## DSTN – ADF-H domain-containing protein in Felis catus [A0A2I2UFE0]

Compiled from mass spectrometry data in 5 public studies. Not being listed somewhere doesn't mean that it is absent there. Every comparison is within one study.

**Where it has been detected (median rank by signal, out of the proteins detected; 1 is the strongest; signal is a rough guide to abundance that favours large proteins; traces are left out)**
brain  #240 of 1300 (1 study)
oocytes  #440 of 3200 (1 study)
renal medulla  #900 of 2400 (1 study)
connective tissue  #850 of 1800 (1 study)
renal cortex  #1200 of 2600 (1 study)
blood serum  #930 of 1600 (1 study)